## Proteins co-purifying with FLAG-tagged molluscum contagiosum virus MC089 in human HEK293T cells

MC089 is a protein of molluscum contagiosum virus, a human poxvirus of the skin, and it suppresses activation of the antiviral transcription factor IRF3. HEK293T cells carried a FLAG-tagged MC089 gene in a cadmium-inducible pMEP4 vector, and its expression was switched on with 1 µM cadmium chloride for 24 hours. Lysates were captured on anti-FLAG beads and compared with the same capture from cells carrying the empty vector.

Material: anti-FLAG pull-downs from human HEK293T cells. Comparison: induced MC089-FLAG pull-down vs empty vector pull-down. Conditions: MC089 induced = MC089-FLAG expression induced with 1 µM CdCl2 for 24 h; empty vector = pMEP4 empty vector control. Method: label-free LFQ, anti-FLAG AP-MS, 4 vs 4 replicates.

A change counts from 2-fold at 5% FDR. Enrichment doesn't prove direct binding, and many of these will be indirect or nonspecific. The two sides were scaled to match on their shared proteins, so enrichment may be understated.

Of 525 proteins compared, 156 were enriched.

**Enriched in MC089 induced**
• ATP5F1A ATP synthase F(1) complex subunit alpha, mitochondrial [580-fold, 4/4 agree]
• FUS RNA-binding protein FUS [340-fold, 4/4 agree]
• ANP32B Acidic leucine-rich nuclear phosphoprotein 32 family member B [280-fold, 4/4 agree]
• HNRNPUL1 Heterogeneous nuclear ribonucleoprotein U-like protein 1 [240-fold, 4/4 agree]
• HNRNPH3 Heterogeneous nuclear ribonucleoprotein H3 [150-fold, 4/4 agree]
• FLNA Filamin-A [58-fold, 4/4 agree]
• ATP1A1 Sodium/potassium-transporting ATPase subunit alpha-1 [36-fold, 4/4 agree]
• RBM14 RNA-binding protein 14 [35-fold, 4/4 agree]
• YLPM1 YLP motif-containing protein 1 [31-fold, 4/4 agree]
• ZNF326 DBIRD complex subunit ZNF326 [17-fold, 4/4 agree]
• FLNB Filamin-B [17-fold, 4/4 agree]
• TOP2A DNA topoisomerase 2-alpha [17-fold, 4/4 agree]
• IQGAP1 Ras GTPase-activating-like protein IQGAP1 [16-fold, 4/4 agree]
• KHDRBS1 KH domain-containing, RNA-binding, signal transduction-associated protein 1 [16-fold, 4/4 agree]
• LUZP1 Leucine zipper protein 1 [14-fold, 4/4 agree]
• SAFB Scaffold attachment factor B1 [13-fold, 4/4 agree]
• ACTN4 Alpha-actinin-4 [12-fold, 4/4 agree]
• SLC25A5 ADP/ATP translocase 2 [12-fold, 4/4 agree]
• KIF23 Kinesin-like protein KIF23 [11-fold, 4/4 agree]
• SFPQ Splicing factor, proline- and glutamine-rich [11-fold, 4/4 agree]
• HNRNPDL Heterogeneous nuclear ribonucleoprotein D-like [10-fold, 4/4 agree]
• DBN1 Drebrin [9.8-fold, 4/4 agree]
• PRKDC DNA-dependent protein kinase catalytic subunit [9.6-fold, 4/4 agree]
• DDX3X/DDX3Y ATP-dependent RNA helicase DDX3X [9.5-fold, 4/4 agree]
• RACGAP1 Rac GTPase-activating protein 1 [9.3-fold, 4/4 agree]
• HNRNPA2B1 Heterogeneous nuclear ribonucleoproteins A2/B1 [9-fold, 4/4 agree]
• PPP1R9B Neurabin-2 [8.9-fold, 4/4 agree]
• ZNF638 Zinc finger protein 638 [8.7-fold, 4/4 agree]
• RPN1 Dolichyl-diphosphooligosaccharide--protein glycosyltransferase subunit 1 [8.3-fold, 4/4 agree]
• ACTN1 Alpha-actinin-1 [8.1-fold, 4/4 agree]
• NCOA5 Nuclear receptor coactivator 5 [7.6-fold, 4/4 agree]
• SRRM1 Serine/arginine repetitive matrix protein 1 [7.5-fold, 4/4 agree]
• ELAVL1 ELAV-like protein 1 [6.8-fold, 4/4 agree]
• PRC1 Protein regulator of cytokinesis 1 [6.7-fold, 4/4 agree]
• SUPT5H Transcription elongation factor SPT5 [6.6-fold, 4/4 agree]
• HDGFL2 Hepatoma-derived growth factor-related protein 2 [6.5-fold, 4/4 agree]
• PNN Pinin [6.4-fold, 4/4 agree]
• HNRNPA3 Heterogeneous nuclear ribonucleoprotein A3 [6.3-fold, 4/4 agree]
• SLC25A3 Solute carrier family 25 member 3 [6.2-fold, 4/4 agree]
• IMMT MICOS complex subunit MIC60 [6.2-fold, 4/4 agree]
• HNRNPH1 Heterogeneous nuclear ribonucleoprotein H [5.5-fold, 4/4 agree]
• FAM98A Protein FAM98A [5.2-fold, 4/4 agree]
• WDR1 WD repeat-containing protein 1 [5.2-fold, 4/4 agree]
• RTRAF RNA transcription, translation and transport factor protein [5.1-fold, 4/4 agree]
• ATAD3A/ATAD3B ATPase family AAA domain-containing protein 3A [4.7-fold, 4/4 agree]
• XPO1 Exportin-1 [4.7-fold, 4/4 agree]
• LMO7 LIM domain only protein 7 [4.7-fold, 4/4 agree]
• LIMA1 LIM domain and actin-binding protein 1 [4.6-fold, 4/4 agree]
• RTCB RNA-splicing ligase RtcB homolog [4.5-fold, 4/4 agree]
• PABPC4 Polyadenylate-binding protein 4 [4.4-fold, 4/4 agree]
• MIB1 E3 ubiquitin-protein ligase MIB1 [4.2-fold, 4/4 agree]
• HSPA8 Heat shock cognate 71 kDa protein [4.2-fold, 4/4 agree]
• NUP93 Nuclear pore complex protein Nup93 [4-fold, 4/4 agree]
• CAD Multifunctional protein CAD [4-fold, 4/4 agree]
• GSN Gelsolin [4-fold, 4/4 agree]
• DDX1 ATP-dependent RNA helicase DDX1 [4-fold, 4/4 agree]
• SRRM2 Serine/arginine repetitive matrix protein 2 [3.8-fold, 4/4 agree]
• SVIL Supervillin [3.8-fold, 4/4 agree]
• SLTM SAFB-like transcription modulator [3.8-fold, 4/4 agree]
• SPECC1L Cytospin-A [3.7-fold, 4/4 agree]
• FYTTD1 UAP56-interacting factor [3.6-fold, 4/4 agree]
• HSP90AB1 Heat shock protein HSP 90-beta [3.6-fold, 4/4 agree]
• CFL2 Cofilin-2 [3.6-fold, 4/4 agree]
• CHD4/CHD5 Chromodomain-helicase-DNA-binding protein 4 [3.5-fold, 4/4 agree]
• PCMT1 Protein-L-isoaspartate(D-aspartate) O-methyltransferase [3.5-fold, 4/4 agree]
• SAFB2 Scaffold attachment factor B2 [3.5-fold, 4/4 agree]
• SUPT6H Transcription elongation factor SPT6 [3.4-fold, 4/4 agree]
• SPTAN1 Spectrin alpha chain, non-erythrocytic 1 [3.3-fold, 4/4 agree]
• VIM Vimentin [3.3-fold, 4/4 agree]
• HNRNPK Heterogeneous nuclear ribonucleoprotein K [3.2-fold, 4/4 agree]
• LEO1 RNA polymerase-associated protein LEO1 [3.2-fold, 4/4 agree]
• XRCC1 DNA repair protein XRCC1 [3.1-fold, 4/4 agree]
• BAG2 BAG family molecular chaperone regulator 2 [3.1-fold, 4/4 agree]
• GTF2I General transcription factor II-I [3.1-fold, 4/4 agree]
• SPTBN1 Spectrin beta chain, non-erythrocytic 1 [3-fold, 4/4 agree]
• FIP1L1 Pre-mRNA 3'-end-processing factor FIP1 [3-fold, 4/4 agree]
• HSPA5 Endoplasmic reticulum chaperone BiP [3-fold, 4/4 agree]
• DDX17 Probable ATP-dependent RNA helicase DDX17 [2.9-fold, 4/4 agree]
• PCM1 Pericentriolar material 1 protein [2.9-fold, 4/4 agree]
• ADNP Activity-dependent neuroprotector homeobox protein [2.9-fold, 4/4 agree]
• CBX5 Chromobox protein homolog 5 [2.9-fold, 4/4 agree]
• CHTOP Chromatin target of PRMT1 protein [2.9-fold, 4/4 agree]
• HSPD1 60 kDa heat shock protein, mitochondrial [2.9-fold, 4/4 agree]
• HSP90AA1 Heat shock protein HSP 90-alpha [2.9-fold, 4/4 agree]
• POLDIP3 Polymerase delta-interacting protein 3 [2.8-fold, 4/4 agree]
• H2AC6/H2AJ Histone H2A type 1-C [2.8-fold, 4/4 agree]
• CDC73 Parafibromin [2.7-fold, 4/4 agree]
• SRSF9 Serine/arginine-rich splicing factor 9 [2.7-fold, 4/4 agree]
• MYO18A Unconventional myosin-XVIIIa [2.7-fold, 4/4 agree]
• CDK11B Cyclin-dependent kinase 11B [2.7-fold, 4/4 agree]
• PHGDH D-3-phosphoglycerate dehydrogenase [2.7-fold, 4/4 agree]
• LIG3 DNA ligase 3 [2.7-fold, 4/4 agree]
• SRSF7 Serine/arginine-rich splicing factor 7 [2.6-fold, 3/3 agree]
• ATP2A2 Sarcoplasmic/endoplasmic reticulum calcium ATPase 2 [2.6-fold, 4/4 agree]
• DDX5 Probable ATP-dependent RNA helicase DDX5 [2.6-fold, 4/4 agree]
• HNRNPF Heterogeneous nuclear ribonucleoprotein F [2.6-fold, 4/4 agree]
• RBM15 RNA-binding protein 15 [2.5-fold, 4/4 agree]
• MATR3 Matrin-3 [2.5-fold, 4/4 agree]
• PABPC1/PABPC3 Polyadenylate-binding protein 1 [2.5-fold, 4/4 agree]
• ACIN1 Apoptotic chromatin condensation inducer in the nucleus [2.5-fold, 4/4 agree]
• NEXN Nexilin [2.4-fold, 4/4 agree]
• PRP4K Serine/threonine-protein kinase PRP4 homolog [2.4-fold, 4/4 agree]
• CTNNBL1 Beta-catenin-like protein 1 [2.4-fold, 4/4 agree]
• IWS1 Protein IWS1 homolog [2.4-fold, 4/4 agree]
• TUBB2B/TUBB2A Tubulin beta-2B chain [2.4-fold, 4/4 agree]
• HNRNPL Heterogeneous nuclear ribonucleoprotein L [2.4-fold, 4/4 agree]
• RBMX RNA-binding motif protein, X chromosome [2.4-fold, 4/4 agree]
• TUBA1A/TUBA1B/TUBA1C/… Tubulin alpha-1A chain [2.4-fold, 4/4 agree]
• EEF1G Elongation factor 1-gamma [2.3-fold, 4/4 agree]
• CCT2 T-complex protein 1 subunit beta [2.3-fold, 4/4 agree]
• STUB1 E3 ubiquitin-protein ligase CHIP [2.3-fold, 4/4 agree]
• CFL1 Cofilin-1 [2.2-fold, 4/4 agree]
• ACTG1/ACTB Actin, cytoplasmic 2 [2.2-fold, 4/4 agree]
• CAPZB F-actin-capping protein subunit beta [2.2-fold, 4/4 agree]
• EFTUD2 116 kDa U5 small nuclear ribonucleoprotein component [2.2-fold, 4/4 agree]
• DHX36 ATP-dependent DNA/RNA helicase DHX36 [2.2-fold, 4/4 agree]
• HSPA1A/HSPA1B Heat shock 70 kDa protein 1A [2.2-fold, 4/4 agree]
• PPP1R12A Protein phosphatase 1 regulatory subunit 12A [2.2-fold, 4/4 agree]
• NPM1 Nucleophosmin [2.2-fold, 4/4 agree]
• THRAP3 Thyroid hormone receptor-associated protein 3 [2.1-fold, 4/4 agree]
• BCLAF1 Bcl-2-associated transcription factor 1 [2.1-fold, 4/4 agree]
• MKI67 Proliferation marker protein Ki-67 [2.1-fold, 4/4 agree]
• TMOD3 Tropomodulin-3 [2.1-fold, 4/4 agree]
• TMOD2 Tropomodulin-2 [2.1-fold, 4/4 agree]
• ACTA2/ACTG2 Actin, aortic smooth muscle [2.1-fold, 4/4 agree]
• TPM1 Tropomyosin alpha-1 chain [2.1-fold, 4/4 agree]
• POLR2A DNA-directed RNA polymerase II subunit RPB1 [2-fold, 4/4 agree]
• YWHAQ 14-3-3 protein theta [2-fold, 4/4 agree]
• ATXN2L Ataxin-2-like protein [2-fold, 4/4 agree]

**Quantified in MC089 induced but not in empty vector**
• CSE1L Exportin-2 [4/4 replicates]
• SET/SETSIP Protein SET [4/4 replicates]
• ATP5PB ATP synthase peripheral stalk subunit b, mitochondrial [4/4 replicates]
• ATP5PD ATP synthase peripheral stalk subunit d, mitochondrial [4/4 replicates]
• ATP5PF ATP synthase peripheral stalk subunit F6, mitochondrial [4/4 replicates]
• ATP5F1C ATP synthase F(1) complex subunit gamma, mitochondrial [4/4 replicates]
• EWSR1 RNA-binding protein EWS [4/4 replicates]
• ANP32A Acidic leucine-rich nuclear phosphoprotein 32 family member A [4/4 replicates]
• TJP1 Tight junction protein 1 [4/4 replicates]
• KHDRBS3 KH domain-containing, RNA-binding, signal transduction-associated protein 3 [4/4 replicates]
• HTATSF1 17S U2 SnRNP complex component HTATSF1 [4/4 replicates]
• ATP5MG ATP synthase F(0) complex subunit g, mitochondrial [4/4 replicates]
• VDAC1 Non-selective voltage-gated ion channel VDAC1 [4/4 replicates]
• KRT8 Keratin, type II cytoskeletal 8 [4/4 replicates]
• SRRT Serrate RNA effector molecule homolog [4/4 replicates]
• DST Dystonin [4/4 replicates]
• SLC3A2 Amino acid transporter heavy chain SLC3A2 [4/4 replicates]
• TJP2 Tight junction protein 2 [4/4 replicates]
• HACD3 Very-long-chain (3R)-3-hydroxyacyl-CoA dehydratase 3 [4/4 replicates]
• CHAMP1 Chromosome alignment-maintaining phosphoprotein 1 [4/4 replicates]
• ETFA Electron transfer flavoprotein subunit alpha, mitochondrial [4/4 replicates]
• SQSTM1 Sequestosome-1 [4/4 replicates]
• NUP205 Nuclear pore complex protein Nup205 [4/4 replicates]
• CCT6A T-complex protein 1 subunit zeta [4/4 replicates]
• FLNC Filamin-C [4/4 replicates]
• PGRMC1 Membrane-associated progesterone receptor component 1 [4/4 replicates]
• EFHD1/EFHD2 EF-hand domain-containing protein D1 [4/4 replicates]

Many subunits of mitochondrial ATP synthase are enriched with MC089, along with VDAC1 and the ADP/ATP translocase SLC25A5, which fits the protein's association with mitochondria. The list also holds many RNA-binding proteins such as FUS, EWSR1 and several hnRNPs, which often co-purify in affinity pull-downs and may not be specific partners. The viral bait is not scored because only human sequences were searched, and all of this reflects overexpression in a kidney-derived line rather than infection of skin cells.